AIF1 Allograft inflammatory factor 1, Homo sapiens

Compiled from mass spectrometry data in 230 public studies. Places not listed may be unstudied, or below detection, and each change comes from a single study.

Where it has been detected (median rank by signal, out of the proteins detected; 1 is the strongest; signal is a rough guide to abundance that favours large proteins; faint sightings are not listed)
dermal interstitial fluid — rank 35 of 1300 (1 study)
iPSC-derived microglia — rank 220 of 4800 (4 studies, 55 to 1900)
monocytes — rank 220 of 3000 (3 studies, 170 to 390)
iPSC-derived macrophages — rank 350 of 5300 (3 studies, 330 to 2200)
microglia — rank 440 of 7200 (1 study)
neutrophils — rank 280 of 2900 (5 studies, 51 to 980)
circulating osteoprogenitor cells — rank 290 of 2900 (1 study)
bronchoalveolar lavage fluid — rank 410 of 2000 (3 studies, 350 to 2100)
monocyte-derived macrophages — rank 660 of 5000 (8 studies, middle half 360 to 1200)
glomeruli — rank 370 of 1600 (3 studies, 300 to 790)
bronchoalveolar lavage fluid (Homo sapiens with Severe acute respiratory syndrome coronavirus 2) — rank 250 of 720 (1 study)
synovial membrane — rank 820 of 7000 (1 study)
peripheral blood mononuclear cells — rank 780 of 6100 (4 studies, 260 to 1500)
leukemic stem/progenitor cells — rank 900 of 7800 (1 study)
intermediate monocytes — rank 660 of 4100 (1 study)
macrophages — rank 710 of 3900 (1 study)
pleura — rank 850 of 5500 (1 study)
vitreous humor — rank 280 of 560 (1 study)
tumor interstitial fluid — rank 580 of 2200 (1 study)
craniopharyngioma — rank 890 of 5300 (1 study)
drain fluid — rank 510 of 1500 (1 study)
mobilized peripheral blood CD34+ cells — rank 1200 of 8300 (1 study)
pancreatic tumor — rank 1300 of 8200 (2 studies, 700 to 1800)
aortic valve — rank 880 of 3800 (1 study)
white blood cells — rank 660 of 2100 (2 studies, 400 to 920)
glomerulus — rank 620 of 1800 (4 studies, 580 to 780)
blood neutrophils — rank 930 of 3800 (9 studies, middle half 280 to 1100)
blood serum — rank 550 of 1300 (1 study)
lung — rank 860 of 3100 (7 studies, 250 to 1600)
vertebra — rank 1200 of 5700 (1 study)
head and neck squamous cell carcinoma tumor — rank 1500 of 9200 (1 study)
bone marrow — rank 1000 of 3800 (2 studies, 940 to 1100)
TEX cells — rank 1400 of 6800 (1 study)
fibroblastic foci — rank 890 of 2700 (1 study)
low-density neutrophils — rank 1100 of 3200 (1 study)
AML cells — rank 1500 of 6000 (3 studies, 520 to 2000)
carotid atherosclerotic plaque — rank 1100 of 3000 (2 studies, 850 to 1300)
MV4-11 cells — rank 1500 of 6000 (5 studies, 530 to 1800)
gingival crevicular fluid (Homo sapiens with microbial community) — rank 980 of 2500 (1 study)
surgical drain fluid — rank 820 of 1700 (1 study)
uterine fluid — rank 990 of 2400 (1 study)
monocyte-derived dendritic cells — rank 930 of 2100 (1 study)
U1 cells (Homo sapiens with Human immunodeficiency virus 1) — rank 1600 of 6400 (1 study)
sputum — rank 640 of 960 (1 study)
THP-1 macrophages — rank 1500 of 4800 (9 studies, middle half 1400 to 1700)
liver metastasis — rank 1800 of 7000 (1 study)
lung tumor — rank 1500 of 4700 (3 studies, 1500 to 2800)
pancreatic neuroendocrine neoplasm — rank 1800 of 7000 (1 study)
high-grade glioma — rank 1500 of 4600 (1 study)
THP-1 cells — rank 1500 of 4400 (15 studies, middle half 1300 to 2400)
ML-2 cells — rank 1700 of 5800 (1 study)
placenta — rank 1000 of 2000 (2 studies, 580 to 1400)
skull — rank 1700 of 5100 (1 study)
platelets — rank 1400 of 3500 (2 studies, 1300 to 1600)
intestine — rank 1100 of 2200 (1 study)
skin — rank 1700 of 5000 (4 studies, 570 to 2500)
pelvis — rank 1800 of 5400 (1 study)
MOLM-13 cells — rank 2200 of 7600 (2 studies, 1700 to 2700)
HEL cells — rank 1900 of 5500 (1 study)
THP-1 macrophages (Homo sapiens with Vaccinia virus) — rank 2300 of 7200 (1 study)
mural thrombus — rank 1100 of 1700 (1 study)
glioblastoma — rank 1800 of 4300 (2 studies, 950 to 2700)
OCI-AML2 cells — rank 2000 of 5200 (2 studies, 1800 to 2300)
sonicate fluid — rank 1200 of 1900 (2 studies, 560 to 1900)
CD34+ hematopoietic stem/progenitor cells — rank 2400 of 7000 (1 study)
prefrontal cortex — rank 2700 of 8500 (1 study)
mitral valve — rank 1600 of 3000 (1 study)
bone marrow plasma cells — rank 2300 of 5900 (1 study)
peripheral blood leukemia cells — rank 2200 of 5600 (3 studies, 1600 to 2200)
tumor — rank 2300 of 6200 (1 study)
breast — rank 2600 of 7300 (1 study)
NB4 cells — rank 2100 of 4900 (2 studies, 500 to 3700)
spleen — rank 1700 of 3200 (1 study)
ileum — rank 1800 of 3500 (1 study)
melanoma tumor — rank 1600 of 2700 (1 study)
pancreatic stroma — rank 1400 of 2000 (1 study)
kidney organoids — rank 1800 of 3500 (1 study)
colon — rank 2100 of 4600 (4 studies, 1500 to 2400)
ovarian tumor — rank 2600 of 7300 (3 studies, 2500 to 2800)
breast tumor — rank 2400 of 5800 (2 studies, 1700 to 3000)
urinary bladder — rank 2100 of 4600 (1 study)
colon submucosa/wall — rank 1700 of 3000 (1 study)
U937 cells — rank 2200 of 4900 (5 studies, 1200 to 3000)
THP-1 cells (Homo sapiens with Mycobacterium marinum) — rank 1700 of 3100 (1 study)
colon mucosa — rank 1900 of 3700 (4 studies, 1700 to 2000)
liver — rank 2200 of 4900 (13 studies, middle half 1800 to 2600)
infrarenal aorta — rank 1500 of 2300 (1 study)
SIG-M5 cells — rank 2400 of 5800 (1 study)
dorsolateral prefrontal cortex — rank 1700 of 2800 (1 study)
bile duct — rank 2200 of 4600 (1 study)
kidney tubulointerstitium — rank 2700 of 6800 (1 study)
adrenal gland — rank 2600 of 6300 (1 study)
SKM-1 cells — rank 2600 of 6000 (1 study)
EOL-1 cells — rank 2600 of 5900 (1 study)
jejunal mucosa — rank 2700 of 6400 (1 study)
pelvis bone marrow — rank 2500 of 5500 (1 study)
PLB-985 cells — rank 2600 of 5900 (1 study)
exocrine pancreas parenchyma — rank 1700 of 2500 (1 study)
colorectal tumor — rank 2200 of 4000 (3 studies, 1800 to 2500)
acute myeloid leukemia cells — rank 2200 of 4300 (1 study)
pancreas — rank 2700 of 6400 (2 studies, 2400 to 3000)
OCI-AML3 cells — rank 2600 of 6000 (1 study)
kidney cortex — rank 2700 of 6200 (1 study)
THP-1 cells (Homo sapiens with Semliki Forest virus) — rank 2400 of 4900 (1 study)
blood platelets — rank 2100 of 3700 (2 studies, 1900 to 2300)
right atrial appendage — rank 2200 of 3900 (1 study)
AML blasts — rank 2700 of 5800 (2 studies, 1400 to 4000)
femoral artery — rank 2100 of 3600 (1 study)
peripheral blood AML blasts — rank 2700 of 5500 (1 study)
honeycomb cyst airway — rank 2200 of 3500 (1 study)
oral squamous cell carcinoma — rank 2500 of 4600 (1 study)
nasal mucosa — rank 2400 of 4000 (1 study)
white matter — rank 2800 of 5200 (2 studies, 1600 to 3900)
monocyte-derived mature dendritic cells — rank 2400 of 3800 (1 study)
ME-1 cells — rank 3100 of 5800 (1 study)
Kasumi-1 cells — rank 2600 of 4200 (1 study)
monocyte-derived mature dendritic cells (Homo sapiens with Human alphaherpesvirus 2) — rank 2600 of 3900 (1 study)
monocyte-derived mature dendritic cells (Homo sapiens with Human alphaherpesvirus 1) — rank 2600 of 3900 (1 study)
Merkel cell carcinoma xenograft tumor (Homo sapiens with Mus musculus) — rank 4400 of 11000 (1 study)
Burkitt lymphoma tumor — rank 3000 of 4900 (1 study)
PL-21 cells — rank 3200 of 5700 (1 study)
myocardium — rank 3300 of 6000 (1 study)
HEL92.1.7 cells — rank 3300 of 5800 (1 study)
melanoma — rank 3400 of 6100 (2 studies, 3100 to 3700)
kidney — rank 3000 of 4500 (3 studies, 430 to 4300)
brain — rank 3200 of 5100 (1 study)
left ventricle — rank 3400 of 5300 (2 studies, 2800 to 3900)
Jurkat cells — rank 4400 of 8800 (2 studies, 3300 to 5400)
colon goblet cells — rank 3900 of 6800 (1 study)
testis — rank 3800 of 5700 (1 study)
SUM159PT cells — rank 3800 of 5500 (1 study)
T-ALL cells — rank 4700 of 7500 (1 study)
K562 cells — rank 5000 of 7700 (3 studies, 1400 to 5600)

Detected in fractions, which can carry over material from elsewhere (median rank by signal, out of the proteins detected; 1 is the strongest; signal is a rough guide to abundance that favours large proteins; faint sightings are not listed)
THP-1 macrophages, culture medium — rank 70 of 430 (1 study)
lung, soluble fraction — rank 250 of 2300 (1 study)
neutrophils, cytosol — rank 350 of 1500 (1 study)
THP-1 cells, culture medium — rank 520 of 2000 (1 study)
hippocampus, lysis buffer extract — rank 1200 of 4300 (1 study)

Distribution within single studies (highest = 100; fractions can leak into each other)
haematopoietic and lymphoid cancer cell lines 100, breast cancer cell lines 25, large intestine cancer cell lines 24, liver cancer cell lines 24, down to soft tissue cancer cell lines 10
MOLM-13 cells 100, ML-2 cells 100, MV4-11 cells 91, OCI-AML2 cells 61, down to KG-1a cells 2
COG-LL-355h cells 100, TMD5 cells 51, 380 cells 34, NALL-1 cells 34, down to 697 cells 6

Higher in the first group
EBV infection (4 days) vs uninfected — primary B cells isolated from human peripheral blood and cultured — 4.9-fold (n=3)
EBV infection (7 days) vs uninfected — primary B cells isolated from human peripheral blood and cultured — 5.7-fold (n=3)
EBV infection (14 days) vs uninfected — primary B cells isolated from human peripheral blood and cultured — 5.6-fold (n=3)
EBV infection (28 days) vs uninfected — primary B cells isolated from human peripheral blood and cultured — 3.9-fold (n=3)
hESC-macrophage engraftment vs no macrophages, day 3 — engineered cardiac microtissues from human embryonic stem cell-derived cardiomyocytes and fibroblasts — quantified only in Macrophage day 3 (n=7)
14 days on 2D polystyrene vs day 0 — CD34-positive hematopoietic stem cells from mobilized peripheral blood of healthy donors, expanded in vitro — 1.9-fold (n=4)
14 days on 3D PDMS scaffolds vs day 0 — CD34-positive hematopoietic stem cells from mobilized peripheral blood of healthy donors, expanded in vitro — 1.8-fold (n=4)
aneurysm tissue without thrombus vs control aorta — infrarenal abdominal aorta tissue from human adults — 2.9-fold (n=5)
autoimmune hepatitis vs metabolic dysfunction-associated steatotic liver disease — liver tissue of adults — 1.5-fold (n=15)
formalin-fixed paraffin-embedded vs fresh frozen preservation — WHO grade I meningioma tumour tissue from patients — 2.3-fold (n=8)
100 nM crenolanib vs DMSO control — extracellular vesicles secreted by human MOLM-14 acute myeloid leukemia cells — 1.4-fold (n=3)
10 nM crenolanib plus 50 nM HPI-1 vs DMSO control — extracellular vesicles secreted by human MOLM-14 acute myeloid leukemia cells — 1.4-fold (n=3)
M2a (M-CSF, then IL-4 and IL-13) vs M1 (GM-CSF, then LPS and IFN-γ) — primary human monocyte-derived macrophages differentiated in vitro from blood CD14+ monocytes — 2.3-fold (n=4)
M2c (M-CSF, then IL-10) vs M1 (GM-CSF, then LPS and IFN-γ) — primary human monocyte-derived macrophages differentiated in vitro from blood CD14+ monocytes — 2.2-fold (n=4)
CAF-induced MDSC vs immature dendritic cells — monocyte-derived myeloid cells from healthy human blood donors — 1.8-fold (n=3)
7 days after wounding vs 1 day after wounding — full-thickness skin biopsies from leg wounds of healthy older adults — 1.3-fold (n=14)
PMA-differentiated M0 macrophages vs undifferentiated THP-1 monocytes — PMA-differentiated human THP-1 macrophages vs human THP-1 cells — 1.8-fold (n=3)
DON vs untreated — human U1 promonocytic cells latently infected with HIV-1 — 1.4-fold (n=3)

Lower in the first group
TGS1 knockdown vs control shRNA — human acute myeloid leukaemia cells — 1.8-fold (n=3)
AML1-ETO-positive vs AML1-ETO-negative AML — CD34+ bone marrow cells from adults with acute myeloid leukemia — 9.4-fold (n=4)
hypoxia (1% O2, 48 h) vs normoxia at day 20 — iPSC-derived kidney organoids at day 20 of differentiation — 2.3-fold (n=4)
interleukin-4 (M2a polarisation) vs M-CSF-only control — surface proteins of human monocyte-derived macrophages differentiated in culture from CD14+ blood monocytes — 3.3-fold (n=2)
leiomyosarcoma vs undifferentiated pleomorphic sarcoma — formalin-fixed paraffin-embedded soft tissue sarcoma tumours from patients — 1.7-fold (n=10)
synovial sarcoma vs undifferentiated pleomorphic sarcoma — formalin-fixed paraffin-embedded soft tissue sarcoma tumours from patients — 3.4-fold (n=8)
20 nm ammonium gold nanoparticles (15 µg/mL, 24 h) vs untreated — undifferentiated human THP-1 monocytic cells — 2-fold (n=3)
Semliki Forest virus infection vs mock — human THP-1 cells — 1.8-fold (n=4)
PMA (24 h) vs untreated — human wild-type THP-1 cells — 2.2-fold (n=4)

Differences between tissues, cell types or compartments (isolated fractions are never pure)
monocytes vs CD8+ T cells — Homo sapiens — quantified only in Monocytes (n=4)
whole adipose tissue vs stromal vascular fraction — Homo sapiens — 2.5-fold lower (n=7)

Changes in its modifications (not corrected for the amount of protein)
S39 phosphorylation (P55008): M2a (M-CSF, then IL-4 and IL-13) vs M1 (GM-CSF, then LPS and IFN-γ) — primary human monocyte-derived macrophages differentiated in vitro from blood CD14+ monocytes — 5.6-fold higher (n=4)